**Vitis vinifera Beta-galactosidase (VIT_07s0031g02480)**

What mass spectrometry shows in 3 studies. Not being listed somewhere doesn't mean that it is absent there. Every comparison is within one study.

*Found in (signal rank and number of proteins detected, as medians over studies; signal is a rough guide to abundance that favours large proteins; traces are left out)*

• leaf petiole	#320 of 3900 (1 study)
• leaf petiole (Vitis vinifera with Grapevine red blotch virus)	#630 of 4000 (1 study)
• berry mesocarp	#870 of 1400 (1 study)

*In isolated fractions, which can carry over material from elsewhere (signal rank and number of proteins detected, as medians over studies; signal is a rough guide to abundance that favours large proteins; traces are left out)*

• leaf, apoplastic fluid	#25 of 280 (1 study)

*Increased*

• berry mesocarp of Niagara Rosada grapevine | veraison vs pre-veraison | 2.2× (n=3)
• berry mesocarp of Niagara Rosada grapevine | post-veraison vs pre-veraison | 1.7× (n=3)